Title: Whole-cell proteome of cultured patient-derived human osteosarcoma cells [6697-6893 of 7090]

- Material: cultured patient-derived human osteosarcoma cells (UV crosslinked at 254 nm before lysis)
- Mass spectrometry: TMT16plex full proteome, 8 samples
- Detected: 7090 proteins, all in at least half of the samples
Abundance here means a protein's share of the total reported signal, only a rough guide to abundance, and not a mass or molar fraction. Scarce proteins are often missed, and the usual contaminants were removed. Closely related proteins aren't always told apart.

6697. HDHD3 – Haloacid dehalogenase-like hydrolase domain-containing protein 3 | 5.3 ppm
6698. LYPLA2 – Acyl-protein thioesterase 2 | 5.3 ppm
6699. MAP3K3 – Mitogen-activated protein kinase kinase kinase 3 | 5.2 ppm
6700. COL16A1 – Collagen alpha-1(XVI) chain | 5.2 ppm
6701. EBF1 – Transcription factor COE1 | 5.2 ppm, seen in 4 of 8
6702. TM7SF3 – Transmembrane 7 superfamily member 3 | 5.2 ppm, seen in 4 of 8
6703. ST6GALNAC4 – Alpha-N-acetyl-neuraminyl-2,3-beta-galactosyl-1,3-N-acetyl-galactosaminide alpha-2,6-sialyltransferase | 5.2 ppm
6704. SIRT3 – NAD-dependent protein deacetylase sirtuin-3, mitochondrial | 5.2 ppm
6705. CYB561 – Cytochrome b561 | 5.2 ppm
6706. TRMT61B – tRNA (adenine(58)-N(1))-methyltransferase, mitochondrial | 5.2 ppm
6707. GNB2 – Guanine nucleotide-binding protein G(I)/G(S)/G(T) subunit beta-2 | 5.2 ppm
6708. TMEM259 – Membralin | 5.2 ppm
6709. CCSER2 – Serine-rich coiled-coil domain-containing protein 2 | 5.2 ppm, seen in 4 of 8
6710. ENTPD4 – Ectonucleoside triphosphate diphosphohydrolase 4 | 5.2 ppm
6711. SCHIP1 – Schwannomin-interacting protein 1 | 5.1 ppm
6712. BRS3 – Bombesin receptor subtype-3 | 5.1 ppm, seen in 4 of 8
6713. BTBD10 – BTB (POZ) domain containing 10, isoform CRA_c | 5.1 ppm
6714. MSL3 – MSL complex subunit 3 | 5.1 ppm
6715. ZNF770 – Zinc finger protein 770 | 5.1 ppm
6716. PLSCR1 – Phospholipid scramblase 1 | 5.1 ppm, seen in 4 of 8
6717. ADAT3 – HCG22695, isoform CRA_a | 5.1 ppm
6718. MTMR3 – Myotubularin related protein 3, isoform CRA_e | 5.1 ppm
6719. SLFN11 – Schlafen family member 11 | 5.1 ppm
6720. FAM174A – Membrane protein FAM174A | 5.1 ppm
6721. TOR4A – Torsin-4A | 5 ppm
6722. TMEM161B – Transmembrane protein 161B | 5 ppm
6723. ARRB1 – Beta-arrestin-1 | 5 ppm
6724. IMPA2 – Inositol monophosphatase 2 | 5 ppm, seen in 4 of 8
6725. ZCCHC7 – Zinc finger CCHC domain-containing protein 7 | 5 ppm
6726. CHN1 – N-chimaerin | 5 ppm
6727. SERPINB7 – Serpin B7 | 5 ppm
6728. PACC1 – Proton-activated chloride channel | 5 ppm
6729. GSTCD – Glutathione S-transferase C-terminal domain-containing protein | 5 ppm
6730. MLPH – Melanophilin | 5 ppm
6731. COQ10B – Coenzyme Q-binding protein COQ10 homolog B, mitochondrial | 4.9 ppm, seen in 4 of 8
6732. ZNHIT3 – Zinc finger HIT domain-containing protein 3 | 4.9 ppm, seen in 4 of 8
6733. TTC7A – Tetratricopeptide repeat domain 7A, isoform CRA_a | 4.9 ppm
6734. TFE3 – Transcription factor E3 | 4.9 ppm
6735. SEL1L3 – Protein sel-1 homolog 3 | 4.9 ppm
6736. OLFML3 – Olfactomedin-like protein 3 | 4.9 ppm, seen in 4 of 8
6737. ITPRIPL2 – Inositol 1,4,5-trisphosphate receptor-interacting protein-like 2 | 4.9 ppm
6738. TMEM131L – Transmembrane protein 131-like | 4.9 ppm, seen in 4 of 8
6739. SPANXB1 – Sperm protein associated with the nucleus on the X chromosome B1 | 4.9 ppm, seen in 5 of 8
6740. GREM1 – Gremlin-1 | 4.8 ppm
6741. MAN2A2 – Alpha-mannosidase | 4.8 ppm
6742. MED31 – Mediator of RNA polymerase II transcription subunit 31 | 4.8 ppm
6743. LMBR1 – Limb region 1 protein homolog | 4.8 ppm, seen in 4 of 8
6744. FAM216A – Protein FAM216A | 4.8 ppm
6745. DGUOK – Deoxyguanosine kinase, mitochondrial | 4.8 ppm
6746. CASP8AP2 – CASP8-associated protein 2 | 4.8 ppm
6747. FAM193B – Protein FAM193B | 4.8 ppm, seen in 4 of 8
6748. RBL2 – Retinoblastoma-like protein 2 | 4.8 ppm, seen in 4 of 8
6749. CREB3L1 – Cyclic AMP-responsive element-binding protein 3-like protein 1 | 4.8 ppm
6750. SLC9A6 – Sodium/hydrogen exchanger 6 | 4.8 ppm
6751. USP53 – Ubiquitin carboxyl-terminal hydrolase 53 | 4.8 ppm
6752. CSNK1G1 – Casein kinase I isoform gamma-1 | 4.7 ppm, seen in 4 of 8
6753. SECISBP2 – Selenocysteine insertion sequence-binding protein 2 | 4.7 ppm
6754. TRMT112 – Multifunctional methyltransferase subunit TRM112-like protein | 4.7 ppm
6755. SLC2A14 – Solute carrier family 2, facilitated glucose transporter member 14 | 4.7 ppm, seen in 4 of 8
6756. RNF135 – E3 ubiquitin-protein ligase RNF135 | 4.7 ppm
6757. TRAK2 – Trafficking kinesin-binding protein 2 | 4.7 ppm, seen in 4 of 8
6758. ISOC2 – Isochorismatase domain-containing protein 2 | 4.7 ppm
6759. DDX59 – Probable ATP-dependent RNA helicase DDX59 | 4.7 ppm
6760. MAP3K5 – Mitogen-activated protein kinase kinase kinase 5 | 4.7 ppm
6761. XPA – DNA repair protein-complementing XP-A cells | 4.7 ppm
6762. MINDY4 – Probable ubiquitin carboxyl-terminal hydrolase MINDY-4 | 4.7 ppm
6763. BBS1 – BBSome complex member BBS1 | 4.7 ppm, seen in 4 of 8
6764. CLOCK – Circadian locomoter output cycles protein kaput | 4.7 ppm, seen in 4 of 8
6765. MAP9 – MAP9 protein | 4.7 ppm
6766. PALM – Paralemmin-1 | 4.6 ppm
6767. MAP4K3 – Mitogen-activated protein kinase kinase kinase kinase 3 | 4.6 ppm
6768. RWDD2A – RWD domain-containing protein 2A | 4.6 ppm
6769. AIF1L – Allograft inflammatory factor 1-like | 4.6 ppm, seen in 4 of 8
6770. TECPR1 – Tectonin beta-propeller repeat-containing protein 1 | 4.6 ppm
6771. TMEM120A – Transmembrane protein 120A | 4.6 ppm, seen in 7 of 8
6772. TCF4 – Transcription factor 4 | 4.6 ppm
6773. NEMP1 – Nuclear envelope integral membrane protein 1 | 4.6 ppm
6774. RBM4B – RNA-binding protein 4B | 4.5 ppm
6775. DCAF10 – DDB1- and CUL4-associated factor 10 | 4.5 ppm, seen in 4 of 8
6776. RP9 – Retinitis pigmentosa 9 protein | 4.5 ppm, seen in 4 of 8
6777. C16orf13 – UPF0585 protein C16orf13 | 4.5 ppm
6778. METTL10 – Protein-lysine N-methyltransferase METTL10 | 4.5 ppm
6779. LHFPL2 – LHFPL tetraspan subfamily member 2 protein | 4.5 ppm
6780. RSAD1 – Radical S-adenosyl methionine domain-containing protein 1, mitochondrial | 4.5 ppm
6781. STK17A – Serine/threonine-protein kinase 17A | 4.5 ppm
6782. PIH1D1 – PIH1 domain-containing protein 1 | 4.5 ppm
6783. TPGS2 – Tubulin polyglutamylase complex subunit 2 | 4.4 ppm, seen in 4 of 8
6784. KCNAB2 – Voltage-gated potassium channel subunit beta-2 | 4.4 ppm
6785. SMOC1 – SPARC-related modular calcium-binding protein 1 | 4.4 ppm
6786. FBXL8 – F-box/LRR-repeat protein 8 | 4.4 ppm
6787. TNRC18 – Trinucleotide repeat-containing gene 18 protein | 4.4 ppm
6788. MUM1 – PWWP domain-containing protein MUM1 | 4.4 ppm
6789. SPTLC3 – Serine palmitoyltransferase 3 | 4.3 ppm, seen in 4 of 8
6790. SAGE1 – Sarcoma antigen 1 | 4.3 ppm
6791. TPD52 – Tumor protein D52 | 4.3 ppm
6792. IDUA – Alpha-L-iduronidase | 4.3 ppm, seen in 4 of 8
6793. AKIRIN2 – Akirin-2 | 4.3 ppm, seen in 4 of 8
6794. ABHD5 – 1-acylglycerol-3-phosphate O-acyltransferase ABHD5 | 4.3 ppm
6795. PRELID1 – PRELI domain-containing protein 1, mitochondrial | 4.3 ppm, seen in 6 of 8
6796. RC3H2 – Roquin-2 | 4.3 ppm, seen in 4 of 8
6797. EVL – Ena/VASP-like protein | 4.3 ppm
6798. ENOSF1 – Mitochondrial enolase superfamily member 1 | 4.3 ppm
6799. APPBP2 – Amyloid protein-binding protein 2 | 4.3 ppm
6800. NARF – Nuclear prelamin A recognition factor | 4.3 ppm
6801. CCDC115 – Coiled-coil domain-containing protein 115 | 4.2 ppm
6802. AAED1 – Thioredoxin-like protein AAED1 | 4.2 ppm
6803. AREL1 – Apoptosis-resistant E3 ubiquitin protein ligase 1 | 4.2 ppm
6804. ALDH1L1 – Cytosolic 10-formyltetrahydrofolate dehydrogenase | 4.2 ppm
6805. RSRC2 – Arginine/serine-rich coiled-coil protein 2 | 4.2 ppm
6806. S1PR3 – Sphingosine 1-phosphate receptor 3 | 4.1 ppm
6807. CTU1 – Cytoplasmic tRNA 2-thiolation protein 1 | 4.1 ppm
6808. SEPSECS – O-phosphoseryl-tRNA(Sec) selenium transferase | 4.1 ppm
6809. AP4S1 – AP-4 complex subunit sigma-1 | 4.1 ppm, seen in 4 of 8
6810. ASB1 – Ankyrin repeat and SOCS box protein 1 | 4.1 ppm
6811. PHF12 – PHD finger protein 12 | 4.1 ppm
6812. HROB – Homologous recombination OB-fold protein | 4.1 ppm
6813. ENGASE – Cytosolic endo-beta-N-acetylglucosaminidase | 4.1 ppm
6814. CCDC28A – Coiled-coil domain-containing protein 28A | 4.1 ppm
6815. CYB5R4 – Cytochrome b5 reductase 4 | 4.1 ppm
6816. RNF4 – E3 ubiquitin-protein ligase RNF4 | 4.1 ppm
6817. SAMD8 – Sphingomyelin synthase-related protein 1 | 4.1 ppm, seen in 4 of 8
6818. PRDM15 – PR domain zinc finger protein 15 | 4.1 ppm
6819. ARL6IP4 – ADP-ribosylation factor-like protein 6-interacting protein 4 | 4 ppm
6820. BRMS1 – Breast cancer metastasis-suppressor 1 | 4 ppm
6821. ANGPTL4 – Angiopoietin-related protein 4 | 4 ppm
6822. SERPINF1 – Pigment epithelium-derived factor | 4 ppm, seen in 4 of 8
6823. GALNT6 – Polypeptide N-acetylgalactosaminyltransferase 6 | 4 ppm
6824. ANKRD26 – Ankyrin repeat domain-containing protein 26 | 4 ppm
6825. PAAT – ATPase PAAT | 4 ppm
6826. PIK3CD – Phosphatidylinositol 4,5-bisphosphate 3-kinase catalytic subunit delta isoform | 4 ppm
6827. KLF12 – Krueppel-like factor 12 | 3.9 ppm
6828. NABP1 – SOSS complex subunit B2 | 3.9 ppm, seen in 4 of 8
6829. LSAMP – Limbic system-associated membrane protein | 3.9 ppm
6830. COCH – Cochlin | 3.9 ppm
6831. DNAJB5 – DnaJ homolog subfamily B member 5 | 3.9 ppm
6832. ATE1 – Arginyl-tRNA--protein transferase 1 | 3.9 ppm, seen in 4 of 8
6833. KLHL26 – Kelch-like protein 26 | 3.9 ppm
6834. MIB2 – E3 ubiquitin-protein ligase MIB2 | 3.9 ppm, seen in 4 of 8
6835. ATAT1 – Alpha-tubulin N-acetyltransferase 1 | 3.9 ppm
6836. AUTS2 – Autism susceptibility gene 2 protein | 3.9 ppm
6837. MLLT3 – Protein AF-9 | 3.9 ppm
6838. CYB561D2 – Transmembrane reductase CYB561D2 | 3.9 ppm
6839. CMIP – C-Maf-inducing protein | 3.9 ppm
6840. PTX3 – Pentraxin-related protein PTX3 | 3.8 ppm, seen in 4 of 8
6841. SNRK – SNF-related serine/threonine-protein kinase | 3.8 ppm, seen in 4 of 8
6842. HAUS7 – HAUS augmin-like complex subunit 7 | 3.8 ppm
6843. HIVEP2 – Transcription factor HIVEP2 | 3.8 ppm
6844. GAS2L3 – GAS2-like protein 3 | 3.8 ppm, seen in 4 of 8
6845. CD58 – CD58 antigen, (Lymphocyte function-associated antigen 3), isoform CRA_c | 3.8 ppm
6846. KLF4 – Krueppel-like factor 4 | 3.8 ppm, seen in 4 of 8
6847. LTBR – Tumor necrosis factor receptor superfamily member 3 | 3.7 ppm, seen in 4 of 8
6848. ALKBH8 – tRNA (carboxymethyluridine(34)-5-O)-methyltransferase ALKBH8 | 3.7 ppm, seen in 4 of 8
6849. NEFL – Neurofilament light polypeptide | 3.7 ppm, seen in 4 of 8
6850. ZNF184 – Zinc finger protein 184 | 3.7 ppm
6851. BRPF1 – Peregrin | 3.7 ppm, seen in 4 of 8
6852. SCMH1 – Polycomb protein SCMH1 | 3.7 ppm, seen in 4 of 8
6853. CHRM2 – Muscarinic acetylcholine receptor M2 | 3.7 ppm
6854. PYGO2 – Pygopus homolog 2 | 3.6 ppm
6855. FLI1 – Friend leukemia integration 1 transcription factor | 3.6 ppm
6856. COP1 – E3 ubiquitin-protein ligase COP1 | 3.6 ppm
6857. DPYSL4 – Dihydropyrimidinase-related protein 4 | 3.6 ppm
6858. ATF1 – Cyclic AMP-dependent transcription factor ATF-1 | 3.6 ppm
6859. USP30 – Ubiquitin carboxyl-terminal hydrolase 30 | 3.6 ppm, seen in 4 of 8
6860. CDC26 – Anaphase-promoting complex subunit CDC26 | 3.6 ppm
6861. NR2C1 – Nuclear receptor subfamily 2 group C member 1 | 3.6 ppm
6862. NID1 – Nidogen-1 | 3.6 ppm
6863. ABCC5 – ATP-binding cassette sub-family C member 5 | 3.6 ppm
6864. ATP8B1 – Phospholipid-transporting ATPase IC | 3.5 ppm
6865. ZDHHC18 – Palmitoyltransferase ZDHHC18 | 3.5 ppm, seen in 4 of 8
6866. KDM4B – Lysine-specific demethylase 4B | 3.5 ppm, seen in 4 of 8
6867. CD164 – Sialomucin core protein 24 | 3.5 ppm
6868. CLCN5 – H(+)/Cl(-) exchange transporter 5 | 3.5 ppm
6869. ATP11A – Phospholipid-transporting ATPase | 3.5 ppm, seen in 4 of 8
6870. SKI – Ski oncogene | 3.5 ppm, seen in 7 of 8
6871. MEGF8 – Multiple epidermal growth factor-like domains protein 8 | 3.5 ppm, seen in 4 of 8
6872. MRPL52 – Large ribosomal subunit protein mL52 | 3.5 ppm, seen in 4 of 8
6873. SCD5 – Stearoyl-CoA desaturase 5 | 3.5 ppm, seen in 4 of 8
6874. GSE1 – Genetic suppressor element 1 | 3.4 ppm
6875. FAM76A – Protein FAM76A | 3.4 ppm
6876. ME3 – Malic enzyme | 3.4 ppm, seen in 7 of 8
6877. NBEAL2 – Neurobeachin-like protein 2 | 3.4 ppm
6878. CARMIL2 – Capping protein, Arp2/3 and myosin-I linker protein 2 | 3.4 ppm
6879. IQSEC2 – IQ motif and SEC7 domain-containing protein 2 | 3.4 ppm
6880. ACAP3 – Arf-GAP with coiled-coil, ANK repeat and PH domain-containing protein 3 | 3.4 ppm
6881. TWSG1 – Twisted gastrulation protein homolog 1 | 3.4 ppm
6882. STOML1 – Stomatin-like protein 1 | 3.4 ppm
6883. SMAD1 – Mothers against decapentaplegic homolog 1 | 3.4 ppm
6884. PAPOLG – Poly(A) polymerase gamma | 3.4 ppm
6885. ARHGAP44 – Rho GTPase-activating protein 44 | 3.4 ppm, seen in 4 of 8
6886. PPP1R14A – Protein phosphatase 1 regulatory subunit 14A | 3.3 ppm
6887. RETREG3 – Reticulophagy regulator 3 | 3.3 ppm, seen in 4 of 8
6888. METTL21A – Protein N-lysine methyltransferase METTL21A | 3.3 ppm
6889. NRG1 – Pro-neuregulin-1, membrane-bound isoform | 3.3 ppm
6890. IFNGR1 – Interferon gamma receptor 1 | 3.3 ppm, seen in 4 of 8
6891. MAGED4 – Melanoma-associated antigen D4 | 3.2 ppm
6892. MED30 – Mediator of RNA polymerase II transcription subunit 30 | 3.2 ppm, seen in 4 of 8
6893. HAS2 – Hyaluronan synthase 2 | 3.2 ppm, seen in 4 of 8